## BUD31, Protein BUD31 homolog, Equus caballus

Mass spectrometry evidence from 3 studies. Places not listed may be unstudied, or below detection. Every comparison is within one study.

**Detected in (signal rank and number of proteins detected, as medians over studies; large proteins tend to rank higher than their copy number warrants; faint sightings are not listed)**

* articular cartilage — #1300 of 3000 (1 study)
* myofibroblasts — #1600 of 3200 (1 study)
* superficial digital flexor tendon — #2100 of 4600 (1 study)
* deep digital flexor tendon — #2600 of 3900 (1 study)